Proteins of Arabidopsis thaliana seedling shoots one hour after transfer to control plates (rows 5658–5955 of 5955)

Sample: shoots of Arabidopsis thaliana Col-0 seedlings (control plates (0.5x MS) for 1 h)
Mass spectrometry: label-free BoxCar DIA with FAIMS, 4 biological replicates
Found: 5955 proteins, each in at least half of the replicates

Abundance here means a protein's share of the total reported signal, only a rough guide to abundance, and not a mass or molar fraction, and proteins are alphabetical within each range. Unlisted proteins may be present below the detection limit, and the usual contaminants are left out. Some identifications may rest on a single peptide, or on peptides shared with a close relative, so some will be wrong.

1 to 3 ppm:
id	name
ABCG42	ABC transporter G family member 42
APT3	Adenine phosphoribosyltransferase 3
At1g13690	(thale cress) hypothetical protein
AT1G13730	Nuclear transport factor 2 (NTF2) family protein with RNA binding (RRM-RBD-RNP motifs) domain-containing protein
At1g32410	Vacuolar protein sorting-associated protein 55 homolog
At1g48650	DExH-box ATP-dependent RNA helicase DExH3
At1g49140	NADH dehydrogenase [ubiquinone] 1 beta subcomplex subunit 10-A
At1g60630	Inactive leucine-rich repeat receptor-like serine/threonine-protein kinase At1g60630
At1g71850	Ubiquitin carboxyl-terminal hydrolase family protein
At1g71950	Proteinase inhibitor%2C propeptide
AT1G77420.1	alpha/beta-Hydrolases superfamily protein
At2g20280	Zinc finger CCCH domain-containing protein 21
AT2G23940	transmembrane protein (DUF788)
AT2G25355	PNAS-3-like protein
At2g30320	Putative tRNA pseudouridine synthase
At2g31490	neuronal acetylcholine receptor subunit alpha-5
At2g32600	hydroxyproline-rich glycoprotein family protein
At2g34300	Probable methyltransferase PMT25
AT2G37160	Transducin/WD40 repeat-like superfamily protein
AT2G37195	acyl-CoA-binding domain protein
AT2S3	2S seed storage protein 3
At3g12130	Zinc finger CCCH domain-containing protein 36
At3g22560	Acyl-CoA N-acyltransferases (NAT) superfamily protein
AT3G24160.1	putative type 1 membrane protein
At3g49970	Putative BTB/POZ domain-containing protein At3g49970
AT3G53830	Regulator of chromosome condensation (RCC1) family protein
At4g00750	Probable methyltransferase PMT15
AT4G19150	Ankyrin repeat family protein
At4g24290	MACPF domain-containing protein At4g24290
AT4G30990	ARM repeat superfamily protein
AT4G31210	DNA topoisomerase%2C type IA%2C core
AT4G36080	phosphotransferases/inositol or phosphatidylinositol kinase
AT4G36600.2	Late embryogenesis abundant (LEA) protein
At5g03700	PAN domain-containing protein At5g03700
AT5G07400	forkhead-associated domain-containing protein / FHA domain-containing protein
At5g10910	mraW methylase family protein
AT5G12240	octanoyltransferase
AT5G13310	(thale cress) hypothetical protein
At5g18850	Low-density receptor-like protein
At5g25240	stress induced protein
AT5G25770	alpha/beta-Hydrolases superfamily protein
AT5G40520	DNA double-strand break repair protein
At5g44600	S-adenosyl-L-methionine-dependent methyltransferases superfamily protein
AT5G47020.1	
AT5G49215	Pectin lyase-like superfamily protein
At5g53070	Ribosomal protein L9/RNase H1
At5g56730	Zinc protease PQQL-like
AT5G63040.1	transmembrane protein
AT5G64670.1	Ribosomal protein L18e/L15 superfamily protein
AT5G65120	DNA-directed RNA polymerase subunit beta
AT7	Probable long-chain-alcohol O-fatty-acyltransferase 7
BBD2	Bifunctional nuclease 2
BIOF	8-amino-7-oxononanoate synthase
CAMTA6	Calmodulin-binding transcription activator 6
CKL3	Casein kinase 1-like protein 3
CNGC1	Cyclic nucleotide-gated ion channel 1
DCP5-L	Decapping 5-like protein
FAD8	Temperature-sensitive sn-2 acyl-lipid omega-3 desaturase (ferredoxin), chloroplastic
FPGS3	Folylpolyglutamate synthase
GGB	Geranylgeranyl transferase type-1 subunit beta
GID1C	Gibberellin receptor GID1C
GINS2	DNA replication complex GINS protein PSF2
HHP4/HHP5	Heptahelical transmembrane protein 4
IDD5	Protein indeterminate-domain 5, chloroplastic
LARP6B	La-related protein 6B
LPCAT1	Lysophospholipid acyltransferase 1
MAMYB	Transcription factor MAMYB
NSRA	Nuclear speckle RNA-binding protein A
NUDT11	Nudix hydrolase 11
PCMP-A3	Pentatricopeptide repeat-containing protein At1g71460, chloroplastic
PDF2.3	Defensin-like protein 1
PER44	Peroxidase 44
PER52	Peroxidase 52
PHL	Protein PHYTOCHROME-DEPENDENT LATE-FLOWERING
PME31	Pectinesterase 31
POT8	Potassium transporter 8
PROT2	Proline transporter 2
PSB28	Photosystem II reaction center PSB28 protein, chloroplastic
RAPTOR1	Regulatory-associated protein of TOR 1
RAV2	AP2/ERF and B3 domain-containing transcription repressor RAV2
RLT1	Homeobox-DDT domain protein RLT1
RPL21M	Large ribosomal subunit protein bL21m
SDR3a	Short-chain dehydrogenase reductase 3a
SVR1	Putative ribosomal large subunit pseudouridine synthase SVR1, chloroplastic
SYP43	Syntaxin-43
TON1B	Protein TONNEAU 1b
TSPO	Translocator protein homolog
TTM2/TTM1	Inorganic pyrophosphatase TTM2
VIR	Protein virilizer homolog
VPS60-2	Vacuolar protein sorting-associated protein 60.2
ZHD1	Zinc-finger homeodomain protein 1
ZRK15	Non-functional pseudokinase ZRK15

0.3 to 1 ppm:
id	name
ABA2	Xanthoxin dehydrogenase
ABCC10	ABC transporter C family member 10
ACA12	Calcium-transporting ATPase 12, plasma membrane-type
AHP3	Histidine-containing phosphotransfer protein 3
ALMT2	Aluminum-activated malate transporter 2
ARR1/ARR2	Two-component response regulator ARR1
At1g07650	Probable LRR receptor-like serine/threonine-protein kinase At1g07650
AT1G09440	Protein kinase superfamily protein
At1g11330	G-type lectin S-receptor-like serine/threonine-protein kinase At1g11330
At1g27000	GRIP/coiled-coil protein%2C putative (DUF1664)
At1g32780	Alcohol dehydrogenase-like 3
At1g51650	ATP synthase subunit epsilon, mitochondrial
At1g61690	phosphoinositide binding protein
AT1G69250	Nuclear transport factor 2 (NTF2) family protein with RNA binding (RRM-RBD-RNP motifs) domain-containing protein
At1g72190	D-isomer specific 2-hydroxyacid dehydrogenase family protein
AT1G73920	alpha/beta-Hydrolases superfamily protein
At1g77540	Acetyltransferase At1g77540
AT2G03110	putative RNA-binding protein
At2g18940	Pentatricopeptide repeat-containing protein At2g18940, chloroplastic
AT2G20950	phospholipase-like protein (PEARLI 4) family protein
At2g23540	GDSL esterase/lipase At2g23540
At2g25900	Zinc finger CCCH domain-containing protein 23
At2g28450	Zinc finger CCCH domain-containing protein 24
At2g34740	Probable protein phosphatase 2C 28
AT2G35900	Mal d 1-associated protein
At2g37470	Histone H2B.4
At2g38870	Serine protease inhibitor%2C potato inhibitor I-type family protein
AT2G40070	flocculation FLO11-like protein
At2g44200	pre-mRNA splicing factor domain-containing protein
AT2G46780	RNA-binding (RRM/RBD/RNP motifs) family protein
AT3G07030	Alba DNA/RNA-binding protein
At3g08610	NADH dehydrogenase [ubiquinone] 1 alpha subcomplex subunit 1
At3g17420	Probable receptor-like protein kinase At3g17420
AT3G17920	Outer arm dynein light chain 1 protein
AT3G22980	Ribosomal protein S5/Elongation factor G/III/V family protein
AT3G47010	Glycosyl hydrolase family protein
At3g47850	tRNA (Ile)-lysidine synthase
At3g50520	Phosphoglycerate mutase-like protein 4
AT3G51750	Uncharacterized protein
AT3G52170	DNA binding protein
AT3G58110.1	hypothetical protein
At4g00090	Transducin/WD40 repeat-like superfamily protein
At4g03120	U1 small nuclear ribonucleoprotein C
At4g04200	Microsomal signal peptidase 25 kDa subunit (SPC25)
At4g26965	NADH dehydrogenase [ubiquinone] 1 alpha subcomplex subunit 12
At4g37100	Pyridoxal phosphate (PLP)-dependent transferases superfamily protein
At5g03370	acylphosphatase family
At5g04060	Probable methyltransferase PMT7
AT5G05360	At5g05360
AT5G09840.1	Putative endonuclease or glycosyl hydrolase
At5g09995	transmembrane protein
At5g16810	Protein kinase superfamily protein
At5g16930	AAA-type ATPase family protein
At5g17190	B-cell receptor-associated-like protein
AT5G17510	mediator of RNA polymerase II transcription subunit-like protein
AT5G27990	Pre-rRNA-processing protein TSR2%2C conserved region
At5g39900	Translation factor GUF1 homolog, mitochondrial
At5g40690	histone-lysine N-methyltransferase trithorax-like protein
At5g48380	Probably inactive leucine-rich repeat receptor-like protein kinase At5g48380
At5g51830	Probable fructokinase-7
At5g54450	KIB1-4 beta-propeller domain-containing protein
At5g63340	Uncharacterized protein
At5g65205	NAD(P)-binding Rossmann-fold superfamily protein
At5g66470	GTPase ERA-like, chloroplastic
ATP6-1/ATP6-2	ATP synthase subunit a-1
B1L	Protein BYPASS1-LIKE
B3GALT12	Probable beta-1,3-galactosyltransferase 12
BFT	Protein BROTHER of FT and TFL 1
CAR8	Protein C2-DOMAIN ABA-RELATED 8
CHI	Endochitinase CHI
COG8	Conserved oligomeric Golgi complex subunit 8
COR413IM1	Cold-regulated 413 inner membrane protein 1, chloroplastic
CPK27	Calcium-dependent protein kinase 27
CRK1	CDPK-related kinase 1
CYCL1-1	Cyclin-L1-1
CYCT1-5	Cyclin-T1-5
CYP71B13	Cytochrome P450 71B13
DWA2	WD repeat-containing protein DWA2
ECT1	YTH domain-containing protein ECT1
EDR1	Serine/threonine-protein kinase EDR1
EHD2	EH domain-containing protein 2
EMB514	Protein EMBRYO DEFECTIVE 514
ENODL17	Early nodulin-like protein 17
ERF1-2	Eukaryotic peptide chain release factor subunit 1-2
EXL3	Protein EXORDIUM-like 3
F-ATMBP	Myrosinase-binding protein 2
FH7	Formin-like protein 7
FLS1	Flavonol synthase/flavanone 3-hydroxylase
GSTF5	Glutathione S-transferase F5
HSP23.5	23.5 kDa heat shock protein, mitochondrial
IAN13	Immune-associated nucleotide-binding protein 13
IMPDH	Inosine-5'-monophosphate dehydrogenase 1
IQM3	IQ domain-containing protein IQM3
JAL23	Jacalin-related lectin 23
LCY1	Lycopene beta cyclase, chloroplastic
LECRKS2	Receptor like protein kinase S.2
LFG2	Protein LIFEGUARD 2
LRR2/LRR1	Leucine-rich repeat protein 2
MAPDA	N6-mAMP deaminase
MED6	Mediator of RNA polymerase II transcription subunit 6
MEE14	CCG-binding protein 1
MOS2	Protein MOS2
MOT2	Molybdate transporter 2
MTB	N6-adenosine-methyltransferase non-catalytic subunit MTB
NAGS1	Probable amino-acid acetyltransferase NAGS1, chloroplastic
NAT3	Nucleobase-ascorbate transporter 3
NCED3	9-cis-epoxycarotenoid dioxygenase NCED3, chloroplastic
NPGR1	Protein NPGR1
OFUT29	O-fucosyltransferase 29
PER67	Peroxidase 67
PHIP1	Phragmoplastin interacting protein 1
PHO1-H8	Phosphate transporter PHO1 homolog 8
PPH	Pheophytinase, chloroplastic
PRP40A	Pre-mRNA-processing protein 40A
PYRP2	5-amino-6-(5-phospho-D-ribitylamino)uracil phosphatase, chloroplastic
RABA1C	Ras-related protein RABA1c
REF6	Lysine-specific demethylase REF6
RER1A	Protein RER1A
RNE	Ribonuclease E/G-like protein, chloroplastic
RPP3A	Large ribosomal subunit protein P3z
RRP6L2	Protein RRP6-like 2
SCYL2A	SCY1-like protein 2 A
SDE3	Probable RNA helicase SDE3
SRK2A	Serine/threonine-protein kinase SRK2A
SWI3D	SWI/SNF complex subunit SWI3D
THO7A	THO complex subunit 7A
TIR1	Protein TRANSPORT INHIBITOR RESPONSE 1
TOL5	TOM1-like protein 5
TOUSLED	Serine/threonine-protein kinase TOUSLED
TRZ4	tRNAse Z TRZ4, mitochondrial
UGT80B1	Sterol 3-beta-glucosyltransferase UGT80B1
UXS1	UDP-glucuronic acid decarboxylase 1
XI-I	Myosin-15
XLG3	Extra-large guanine nucleotide-binding protein 3

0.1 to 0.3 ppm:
symbol	protein name
AAE14	2-succinylbenzoate--CoA ligase, chloroplastic/peroxisomal
ARP	DNA-(apurinic or apyrimidinic site) endonuclease, chloroplastic
At1g01970	Pentatricopeptide repeat-containing protein At1g01970
AT2G01070	Lung seven transmembrane receptor family protein
At2g15240	UNC-50 family protein
At2g32500	Stress responsive alpha-beta barrel domain protein
At2g34270	Uncharacterized protein At2g34270
At3g05727	Defensin-like protein 204
At4g26620	Sucrase/ferredoxin-like family protein
At5g13200	GEM-like protein 5
AT5G41180.1	leucine-rich repeat transmembrane protein kinase family protein
AT5G51180	alpha/beta-Hydrolases superfamily protein
At5g53650	ABC transporter A family protein
At5g64430	Octicosapeptide/Phox/Bem1p family protein
BAM9	Inactive beta-amylase 9
CKL4	Casein kinase 1-like protein 4
CYCH1-1	Cyclin-H1-1
CYP22	Peptidyl-prolyl cis-trans isomerase CYP22
CYP71B20	Cytochrome P450 71B20
FLP2	Flowering-promoting factor 1-like protein 2
IAR1	IAA-alanine resistance protein 1
MCM3	DNA replication licensing factor MCM3
ND1	NADH-ubiquinone oxidoreductase chain 1
NPC1	Non-specific phospholipase C1
NRPB9B	DNA-directed RNA polymerases II, IV and V subunit 9B
PDF2.2	Defensin-like protein 2
PUB19	U-box domain-containing protein 19
RRP46	Exosome complex exonuclease RRP46 homolog
SCL33	Scarecrow-like protein 33
SDP1L	Triacylglycerol lipase SDP1L
TDT	Tonoplast dicarboxylate transporter
UXT3	UDP-xylose transporter 3
WAP	WPP domain-associated protein
XI-J	Myosin-16

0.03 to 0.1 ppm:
gene	description
At4g27340	tRNA (guanine(37)-N(1))-methyltransferase 2
At4g40042	Microsomal signal peptidase 12 kDa subunit (SPC12)
DELTA-ADR	AP-3 complex subunit delta
GSTU10	Glutathione S-transferase U10

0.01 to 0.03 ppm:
symbol	name
XRN4	5'-3' exoribonuclease 4

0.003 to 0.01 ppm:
symbol	description
THAS1	Thalianol synthase 1

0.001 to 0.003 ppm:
gene name	description
ATG12A/ATG12B	Ubiquitin-like protein ATG12A
P58IPK	DnaJ protein P58IPK homolog
SAT1	Serine acetyltransferase 1, chloroplastic
UBP1	Ubiquitin carboxyl-terminal hydrolase 1

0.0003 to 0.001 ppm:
gene or accession	name
ALKBH1C	DNA N(6)-methyladenine demethylase ALKBH1C
ARPC1A/ARPC1B	Actin-related protein 2/3 complex subunit 1A
AT1G16850.1	transmembrane protein
At2g33200	Putative F-box protein At2g33200
AT4G16530.1	hypothetical protein
AT4G18070	suppressor
At5g16210	HEAT repeat-containing protein
At5g42232	Defensin-like protein 115
At5g43440	1-aminocyclopropane-1-carboxylate oxidase homolog 9
BHLH7/LRL1/UNE12/…	Transcription factor bHLH7
BIG1	Brefeldin A-inhibited guanine nucleotide-exchange protein 1
KU80	ATP-dependent DNA helicase 2 subunit KU80
LPPG	Lipid phosphate phosphatase gamma
MORC7	Protein MICRORCHIDIA 7
PCK2	Phosphoenolpyruvate carboxykinase (ATP) 2
PEX16	Peroxisome biogenesis protein 16
PMD1	Peroxisomal and mitochondrial division factor 1
RKD5	Protein RKD5
UGT76F2	UDP-glycosyltransferase 76F2
VPS33	Vacuolar protein-sorting-associated protein 33 homolog
XXT1/XXT2	Xyloglucan 6-xylosyltransferase 1

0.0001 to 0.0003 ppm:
gene or accession	name
At1g22800	Putative methyltransferase At1g22800, mitochondrial
At2g31240	Tetratricopeptide repeat (TPR)-like superfamily protein
At4g12070	Uncharacterized protein At4g12070/F16J13_140
AT5G66810	Ran-binding protein in the microtubule-organising centre protein
NPSN12	Novel plant SNARE 12
ZDP	Polynucleotide 3'-phosphatase ZDP

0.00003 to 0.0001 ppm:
symbol	name
PCMP-E92	Putative pentatricopeptide repeat-containing protein At3g18840